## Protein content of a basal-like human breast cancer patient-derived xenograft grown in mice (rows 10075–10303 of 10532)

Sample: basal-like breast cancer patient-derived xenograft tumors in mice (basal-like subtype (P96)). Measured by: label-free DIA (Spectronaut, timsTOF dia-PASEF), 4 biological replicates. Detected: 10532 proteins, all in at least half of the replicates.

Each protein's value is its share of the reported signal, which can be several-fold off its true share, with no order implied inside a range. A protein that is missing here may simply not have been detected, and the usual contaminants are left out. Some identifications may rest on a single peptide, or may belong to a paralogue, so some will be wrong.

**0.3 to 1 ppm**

| gene | accession | name | organism |
| --- | --- | --- | --- |
| Aar2 | Q9D2V5 | Protein AAR2 homolog | Mus musculus |
| Acsl4 | Q9QUJ7 | Long-chain-fatty-acid--CoA ligase 4 | Mus musculus |
| Adh7 | Q64437 | All-trans-retinol dehydrogenase [NAD(+)] ADH7 | Mus musculus |
| ADHFE1 | Q8IWW8 | Hydroxyacid-oxoacid transhydrogenase, mitochondrial | Homo sapiens |
| AEBP1 | Q8IUX7 | Adipocyte enhancer-binding protein 1 | Homo sapiens |
| Agfg2 | Q80WC7 | Arf-GAP domain and FG repeat-containing protein 2 | Mus musculus |
| ALKBH1 | Q13686 | Nucleic acid dioxygenase ALKBH1 | Homo sapiens |
| ANKRD26 | Q9UPS8 | Ankyrin repeat domain-containing protein 26 | Homo sapiens |
| Api5 | O35841 | Apoptosis inhibitor 5 | Mus musculus |
| APOBEC3D | Q96AK3 | DNA dC->dU-editing enzyme APOBEC-3D | Homo sapiens |
| Arfgef1 | G3X9K3 | Brefeldin A-inhibited guanine nucleotide-exchange protein 1 | Mus musculus |
| Asns | Q61024 | Asparagine synthetase [glutamine-hydrolyzing] | Mus musculus |
| Atf7ip | Q7TT18 | Activating transcription factor 7-interacting protein 1 | Mus musculus |
| Atg16l1 | Q8C0J2 | Autophagy-related protein 16-1 | Mus musculus |
| Atp1a4 | Q9WV27 | Sodium/potassium-transporting ATPase subunit alpha-4 | Mus musculus |
| BCL2L12 | Q9HB09 | Bcl-2-like protein 12 | Homo sapiens |
| Bcl2l13 | P59017 | Bcl-2-like protein 13 | Mus musculus |
| Bltp3b | A2RSJ4 | Bridge-like lipid transfer protein family member 3B | Mus musculus |
| Bod1l | E9Q6J5 | Biorientation of chromosomes in cell division protein 1-like 1 | Mus musculus |
| Bop1 | P97452 | Ribosome biogenesis protein BOP1 | Mus musculus |
| Cacna2d4 | Q5RJF7 | Voltage-dependent calcium channel subunit alpha-2/delta-4 | Mus musculus |
| Casp9 | Q8C3Q9 | Caspase-9 | Mus musculus |
| Ccdc25 | Q78PG9 | Coiled-coil domain-containing protein 25 | Mus musculus |
| Ccn1 | P18406 | CCN family member 1 | Mus musculus |
| Ccnt1 | Q9QWV9 | Cyclin-T1 | Mus musculus |
| Ccz1 | Q8C1Y8 | Vacuolar fusion protein CCZ1 homolog | Mus musculus |
| Cd200r1l/Cd200r5/Cd200r1 | Q6XJV6 | Cell surface glycoprotein CD200 receptor 2 | Mus musculus |
| CDKN2B | P42772 | Cyclin-dependent kinase 4 inhibitor B | Homo sapiens |
| CEP44 | Q9C0F1 | Centrosomal protein of 44 kDa | Homo sapiens |
| Cetn2 | Q9R1K9 | Centrin-2 | Mus musculus |
| Cfap36 | Q8C6E0 | Cilia- and flagella-associated protein 36 | Mus musculus |
| CHADL | Q6NUI6 | Chondroadherin-like protein | Homo sapiens |
| Chid1 | Q922Q9 | Chitinase domain-containing protein 1 | Mus musculus |
| CHN2 | P52757 | Beta-chimaerin | Homo sapiens |
| Cic | Q924A2 | Protein capicua homolog | Mus musculus |
| Ckmt2 | Q6P8J7 | Creatine kinase S-type, mitochondrial | Mus musculus |
| CLIC3 | O95833 | Chloride intracellular channel protein 3 | Homo sapiens |
| Clptm1 | Q8VBZ3 | Putative lipid scramblase CLPTM1 | Mus musculus |
| Cnbp | P53996 | CCHC-type zinc finger nucleic acid binding protein | Mus musculus |
| Cnn1 | Q08091 | Calponin-1 | Mus musculus |
| Cnot1 | Q6ZQ08 | CCR4-NOT transcription complex subunit 1 | Mus musculus |
| Cnot9 | Q9JKY0 | CCR4-NOT transcription complex subunit 9 | Mus musculus |
| Cog3 | Q8CI04 | Conserved oligomeric Golgi complex subunit 3 | Mus musculus |
| Col16a1 | Q8BLX7 | Collagen alpha-1(XVI) chain | Mus musculus |
| COL9A2 | Q14055 | Collagen alpha-2(IX) chain | Homo sapiens |
| Crim1 | Q9JLL0 | Cysteine-rich motor neuron 1 protein | Mus musculus |
| Cyct | P00015 | Cytochrome c, testis-specific | Mus musculus |
| Cyp4f3 | Q99N16 | Cytochrome P450 4F3 | Mus musculus |
| Dcp1a | Q91YD3 | mRNA-decapping enzyme 1A | Mus musculus |
| DENND4A | Q7Z401 | C-myc promoter-binding protein | Homo sapiens |
| Dhx32 | Q8BZS9 | Putative pre-mRNA-splicing factor ATP-dependent RNA helicase DHX32 | Mus musculus |
| Dnaja4 | Q9JMC3 | DnaJ homolog subfamily A member 4 | Mus musculus |
| Dnajb1 | Q9QYJ3 | DnaJ homolog subfamily B member 1 | Mus musculus |
| Dock5 | B2RY04 | Dedicator of cytokinesis protein 5 | Mus musculus |
| Dpp8 | Q80YA7 | Dipeptidyl peptidase 8 | Mus musculus |
| DYNLT2B | Q8WW35 | Dynein light chain Tctex-type protein 2B | Homo sapiens |
| Ehbp1 | Q69ZW3 | EH domain-binding protein 1 | Mus musculus |
| Eif1 | P48024 | Eukaryotic translation initiation factor 1 | Mus musculus |
| Eipr1 | Q8K0G5 | EARP and GARP complex-interacting protein 1 | Mus musculus |
| Eno2 | P17183 | Gamma-enolase | Mus musculus |
| Ep400 | Q8CHI8 | E1A-binding protein p400 | Mus musculus |
| EP400P1 | Q6ZTU2 | Putative EP400-like protein | Homo sapiens |
| Evi2a | P20934 | Protein EVI2A | Mus musculus |
| Exosc1 | Q9DAA6 | Exosome complex component CSL4 | Mus musculus |
| Fahd2a | Q3TC72 | Oxaloacetate tautomerase Fahd2a, mitochondrial | Mus musculus |
| FAM200C | Q8IZ13 | Protein FAM200C | Homo sapiens |
| Fbxo7 | Q3U7U3 | F-box only protein 7 | Mus musculus |
| FHDC1 | Q9C0D6 | FH2 domain-containing protein 1 | Homo sapiens |
| Gm2a | Q60648 | Ganglioside GM2 activator | Mus musculus |
| Gpatch11 | Q3UFS4 | G patch domain-containing protein 11 | Mus musculus |
| Grb10 | Q60760 | Growth factor receptor-bound protein 10 | Mus musculus |
| Hmgn3 | Q9DCB1 | High mobility group nucleosome-binding domain-containing protein 3 | Mus musculus |
| HSPB6 | O14558 | Heat shock protein beta-6 | Homo sapiens |
| Ift27 | Q9D0P8 | Intraflagellar transport protein 27 homolog | Mus musculus |
| Inip | Q3TXT3 | SOSS complex subunit C | Mus musculus |
| Ints1 | Q6P4S8 | Integrator complex subunit 1 | Mus musculus |
| Ipo8 | Q7TMY7 | Importin-8 | Mus musculus |
| Irf2bpl | Q8K3X4 | Probable E3 ubiquitin-protein ligase IRF2BPL | Mus musculus |
| JDP2 | Q8WYK2 | Jun dimerization protein 2 | Homo sapiens |
| JMJD8 | Q96S16 | JmjC domain-containing protein 8 | Homo sapiens |
| KATNIP | O60303 | Katanin-interacting protein | Homo sapiens |
| Kif3a | P28741 | Kinesin-like protein KIF3A | Mus musculus |
| KLF16 | Q9BXK1 | Krueppel-like factor 16 | Homo sapiens |
| KLHL5 | Q96PQ7 | Kelch-like protein 5 | Homo sapiens |
| Krt20 | Q9D312 | Keratin, type I cytoskeletal 20 | Mus musculus |
| Lifr | P42703 | Leukemia inhibitory factor receptor | Mus musculus |
| Lins1 | Q3U1D0 | Protein Lines homolog 1 | Mus musculus |
| Lrrk2 | Q5S006 | Leucine-rich repeat serine/threonine-protein kinase 2 | Mus musculus |
| Lsg1 | Q3UM18 | Large subunit GTPase 1 homolog | Mus musculus |
| LURAP1L | Q8IV03 | Leucine rich adaptor protein 1-like | Homo sapiens |
| Maea | Q4VC33 | E3 ubiquitin-protein transferase MAEA | Mus musculus |
| Med4 | Q9CQA5 | Mediator of RNA polymerase II transcription subunit 4 | Mus musculus |
| METTL8 | Q9H825 | tRNA N(3)-cytidine methyltransferase METTL8, mitochondrial | Homo sapiens |
| Micall1 | Q8BGT6 | MICAL-like protein 1 | Mus musculus |
| Mocs1 | Q5RKZ7 | Molybdenum cofactor biosynthesis protein 1 | Mus musculus |
| Mpdz | Q8VBX6 | Multiple PDZ domain protein | Mus musculus |
| Mrfap1 | Q9CQL7 | MORF4 family-associated protein 1 | Mus musculus |
| Mrpl23 | O35972 | Large ribosomal subunit protein uL23m | Mus musculus |
| Mrpl4 | Q9DCU6 | Large ribosomal subunit protein uL4m | Mus musculus |
| Mrtfa | Q8K4J6 | Myocardin-related transcription factor A | Mus musculus |
| Msto1 | Q2YDW2 | Protein misato homolog 1 | Mus musculus |
| Mtmr9 | Q9Z2D0 | Myotubularin-related protein 9 | Mus musculus |
| MTUS1 | Q9ULD2 | Microtubule-associated tumor suppressor 1 | Homo sapiens |
| Mvb12a | Q78HU3 | Multivesicular body subunit 12A | Mus musculus |
| Mxra7 | Q9CZH7 | Matrix-remodeling-associated protein 7 | Mus musculus |
| Myo1a | O88329 | Unconventional myosin-Ia | Mus musculus |
| MZT1 | Q08AG7 | Mitotic-spindle organizing protein 1 | Homo sapiens |
| NBEA | Q8NFP9 | Neurobeachin | Homo sapiens |
| NCKAP5L | Q9HCH0 | Nck-associated protein 5-like | Homo sapiens |
| NEK3 | P51956 | Serine/threonine-protein kinase Nek3 | Homo sapiens |
| Nelfb | Q8C4Y3 | Negative elongation factor B | Mus musculus |
| Nf1 | Q04690 | Neurofibromin | Mus musculus |
| Nfatc2ip | O09130 | NFATC2-interacting protein | Mus musculus |
| Nol7 | Q9D7Z3 | U3 small nucleolar RNA-associated protein NOL7 | Mus musculus |
| Ntan1 | Q64311 | Protein N-terminal asparagine amidohydrolase | Mus musculus |
| Nubpl | Q9CWD8 | Iron-sulfur cluster transfer protein NUBPL | Mus musculus |
| NWD1 | Q149M9 | NACHT domain- and WD repeat-containing protein 1 | Homo sapiens |
| Oasl1 | Q8VI94 | 2'-5'-oligoadenylate synthase-like protein 1 | Mus musculus |
| Ociad1 | Q9CRD0 | OCIA domain-containing protein 1 | Mus musculus |
| Odr4 | Q4PJX1 | Protein odr-4 homolog | Mus musculus |
| ORC6 | Q9Y5N6 | Origin recognition complex subunit 6 | Homo sapiens |
| Pa2g4 | P50580 | Proliferation-associated protein 2G4 | Mus musculus |
| Pam16 | Q9CQV1 | Mitochondrial import inner membrane translocase subunit TIM16 | Mus musculus |
| Parvg | Q9ERD8 | Gamma-parvin | Mus musculus |
| Pcyt2 | Q922E4 | Ethanolamine-phosphate cytidylyltransferase | Mus musculus |
| PDE8B | O95263 | High affinity cAMP-specific and IBMX-insensitive 3',5'-cyclic phosphodiesterase 8B | Homo sapiens |
| Pdpk1 | Q9Z2A0 | 3-phosphoinositide-dependent protein kinase 1 | Mus musculus |
| Phyhd1 | Q9DB26 | Phytanoyl-CoA dioxygenase domain-containing protein 1 | Mus musculus |
| Pik3c2a | Q61194 | Phosphatidylinositol 4-phosphate 3-kinase C2 domain-containing subunit alpha | Mus musculus |
| Pik3r4 | Q8VD65 | Phosphoinositide 3-kinase regulatory subunit 4 | Mus musculus |
| PODN | Q7Z5L7 | Podocan | Homo sapiens |
| Pol | P10400 | Retrovirus-related Pol polyprotein | Mus musculus |
| Pold2 | O35654 | DNA polymerase delta subunit 2 | Mus musculus |
| POP5 | Q969H6 | Ribonuclease P/MRP protein subunit POP5 | Homo sapiens |
| Ppil2 | Q9D787 | RING-type E3 ubiquitin-protein ligase PPIL2 | Mus musculus |
| Ppm1h | Q3UYC0 | Protein phosphatase 1H | Mus musculus |
| Ppp1r13l | Q5I1X5 | RelA-associated inhibitor | Mus musculus |
| Ppp1r14a | Q91VC7 | Protein phosphatase 1 regulatory subunit 14A | Mus musculus |
| Ppp4r3b | Q922R5 | Serine/threonine-protein phosphatase 4 regulatory subunit 3B | Mus musculus |
| PRDM2 | Q13029 | PR domain zinc finger protein 2 | Homo sapiens |
| Prkca | P20444 | Protein kinase C alpha type | Mus musculus |
| Prkdc | P97313 | DNA-dependent protein kinase catalytic subunit | Mus musculus |
| Prkra | Q9WTX2 | Interferon-inducible double-stranded RNA-dependent protein kinase activator A | Mus musculus |
| PRMT2 | P55345 | Protein arginine N-methyltransferase 2 | Homo sapiens |
| Psip1 | Q99JF8 | PC4 and SFRS1-interacting protein | Mus musculus |
| Psme4 | Q5SSW2 | Proteasome activator complex subunit 4 | Mus musculus |
| Psmg3 | Q9CZH3 | Proteasome assembly chaperone 3 | Mus musculus |
| PTPN18 | Q99952 | Tyrosine-protein phosphatase non-receptor type 18 | Homo sapiens |
| PTPN3 | P26045 | Tyrosine-protein phosphatase non-receptor type 3 | Homo sapiens |
| PWWP3A | Q2TAK8 | PWWP domain-containing DNA repair factor 3A | Homo sapiens |
| Pxmp4 | Q9JJW0 | Peroxisomal membrane protein 4 | Mus musculus |
| RAB32 | Q13637 | Ras-related protein Rab-32 | Homo sapiens |
| Rapgef2 | Q8CHG7 | Rap guanine nucleotide exchange factor 2 | Mus musculus |
| Rasa2 | P58069 | Ras GTPase-activating protein 2 | Mus musculus |
| Rassf6 | Q80UQ2 | Ras association domain-containing protein 6 | Mus musculus |
| RBBP8 | Q99708 | DNA endonuclease RBBP8 | Homo sapiens |
| RBM18 | Q96H35 | Probable RNA-binding protein 18 | Homo sapiens |
| Recql | Q9Z129 | ATP-dependent DNA helicase Q1 | Mus musculus |
| Rfc4 | Q99J62 | Replication factor C subunit 4 | Mus musculus |
| RGPD1/RGPD2 | P0DJD0 | RANBP2-like and GRIP domain-containing protein 1 | Homo sapiens |
| RHOF | Q9HBH0 | Rho-related GTP-binding protein RhoF | Homo sapiens |
| Rnaseh2c | Q9CQ18 | Ribonuclease H2 subunit C | Mus musculus |
| RNF135 | Q8IUD6 | E3 ubiquitin-protein ligase RNF135 | Homo sapiens |
| Rps19 | Q9CZX8 | Small ribosomal subunit protein eS19 | Mus musculus |
| Samsn1 | P57725 | SAM domain-containing protein SAMSN-1 | Mus musculus |
| Scn11a | Q9R053 | Sodium channel protein type 11 subunit alpha | Mus musculus |
| Sdf2 | Q9DCT5 | Stromal cell-derived factor 2 | Mus musculus |
| SFR1 | Q86XK3 | Swi5-dependent recombination DNA repair protein 1 homolog | Homo sapiens |
| SGO2 | Q562F6 | Shugoshin 2 | Homo sapiens |
| SHFL | Q9NUL5 | Shiftless antiviral inhibitor of ribosomal frameshifting protein | Homo sapiens |
| SIRT6 | Q8N6T7 | NAD-dependent protein deacylase sirtuin-6 | Homo sapiens |
| Slc27a4 | Q91VE0 | Long-chain fatty acid transport protein 4 | Mus musculus |
| Slc7a1 | Q09143 | High affinity cationic amino acid transporter 1 | Mus musculus |
| SMIM8 | Q96KF7 | Small integral membrane protein 8 | Homo sapiens |
| SOX11 | P35716 | Transcription factor SOX-11 | Homo sapiens |
| Sp1 | O89090 | Transcription factor Sp1 | Mus musculus |
| SPARC | P09486 | SPARC | Homo sapiens |
| SPEG | Q15772 | Striated muscle preferentially expressed protein kinase | Homo sapiens |
| Sptlc2 | P97363 | Serine palmitoyltransferase 2 | Mus musculus |
| Srsf6 | Q3TWW8 | Serine/arginine-rich splicing factor 6 | Mus musculus |
| Supt5h | O55201 | Transcription elongation factor SPT5 | Mus musculus |
| Synj2 | Q9D2G5 | Synaptojanin-2 | Mus musculus |
| TAF1C | Q15572 | TATA box-binding protein-associated factor RNA polymerase I subunit C | Homo sapiens |
| Tax1bp1 | Q3UKC1 | Tax1-binding protein 1 homolog | Mus musculus |
| Tbl1xr1 | Q8BHJ5 | F-box-like/WD repeat-containing protein TBL1XR1 | Mus musculus |
| TBX3 | O15119 | T-box transcription factor TBX3 | Homo sapiens |
| Tex10 | Q3URQ0 | Testis-expressed protein 10 | Mus musculus |
| Thrsp | Q62264 | Thyroid hormone-inducible hepatic protein | Mus musculus |
| THUMPD2 | Q9BTF0 | U6 snRNA (guanine-N(2))-methyltransferase THUMPD2 | Homo sapiens |
| TMEM237 | Q96Q45 | Transmembrane protein 237 | Homo sapiens |
| Tnip1 | Q9WUU8 | TNFAIP3-interacting protein 1 | Mus musculus |
| Tomm70 | Q9CZW5 | Mitochondrial import receptor subunit TOM70 | Mus musculus |
| Tp73 | Q9JJP2 | Tumor protein p73 | Mus musculus |
| TRAF5 | O00463 | TNF receptor-associated factor 5 | Homo sapiens |
| Trmt10a | Q8C1Z8 | tRNA methyltransferase 10 homolog A | Mus musculus |
| TTC3 | P53804 | E3 ubiquitin-protein ligase TTC3 | Homo sapiens |
| TTC8 | Q8TAM2 | Tetratricopeptide repeat protein 8 | Homo sapiens |
| TTLL5 | Q6EMB2 | Tubulin polyglutamylase TTLL5 | Homo sapiens |
| Unkl | Q5FWH2 | Putative E3 ubiquitin-protein ligase UNKL | Mus musculus |
| VPS13C | Q709C8 | Intermembrane lipid transfer protein VPS13C | Homo sapiens |
| Vps33a | Q9D2N9 | Vacuolar protein sorting-associated protein 33A | Mus musculus |
| Vta1 | Q9CR26 | Vacuolar protein sorting-associated protein VTA1 homolog | Mus musculus |
| WASH6P | Q9NQA3 | WAS protein family homolog 6 | Homo sapiens |
| WDR25 | Q64LD2 | WD repeat-containing protein 25 | Homo sapiens |
| Wdr33 | Q8K4P0 | pre-mRNA 3' end processing protein WDR33 | Mus musculus |
| WDR64 | B1ANS9 | WD repeat-containing protein 64 | Homo sapiens |
| Wipi1 | Q8R3E3 | WD repeat domain phosphoinositide-interacting protein 1 | Mus musculus |
| Xrcc1 | Q60596 | DNA repair protein XRCC1 | Mus musculus |
| ZBTB1 | Q9Y2K1 | Zinc finger and BTB domain-containing protein 1 | Homo sapiens |
| ZBTB9 | Q96C00 | Zinc finger and BTB domain-containing protein 9 | Homo sapiens |
| Zdhhc5 | Q8VDZ4 | Palmitoyltransferase ZDHHC5 | Mus musculus |
| Zfp36l2 | P23949 | mRNA decay activator protein ZFP36L2 | Mus musculus |
| ZKSCAN4 | Q969J2 | Zinc finger protein with KRAB and SCAN domains 4 | Homo sapiens |
| Zmynd10 | Q99ML0 | Zinc finger MYND domain-containing protein 10 | Mus musculus |
| ZNF184 | Q99676 | Zinc finger protein 184 | Homo sapiens |
| Znf326 | O88291 | DBIRD complex subunit ZNF326 | Mus musculus |
| ZNF330 | Q9Y3S2 | Zinc finger protein 330 | Homo sapiens |
| ZNF558 | Q96NG5 | Zinc finger protein 558 | Homo sapiens |
| Znf583 | Q3V080 | Zinc finger protein 583 | Mus musculus |
| ZNF780A | O75290 | Zinc finger protein 780A | Homo sapiens |

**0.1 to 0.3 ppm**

| gene | accession | name | organism |
| --- | --- | --- | --- |
| Foxk1 | P42128 | Forkhead box protein K1 | Mus musculus |
| Itgb5 | O70309 | Integrin beta-5 | Mus musculus |
| KATNBL1 | Q9H079 | KATNB1-like protein 1 | Homo sapiens |
| PRELID2 | Q8N945 | PRELI domain-containing protein 2 | Homo sapiens |
| SYTL3 | Q4VX76 | Synaptotagmin-like protein 3 | Homo sapiens |
| Tcea1 | P10711 | Transcription elongation factor A protein 1 | Mus musculus |
| Tmem63a | Q91YT8 | Mechanosensitive cation channel TMEM63A | Mus musculus |
| Usp50 | Q6P8X6 | Ubiquitin carboxyl-terminal hydrolase 50 | Mus musculus |
| Zmiz2 | Q8CIE2 | Zinc finger MIZ domain-containing protein 2 | Mus musculus |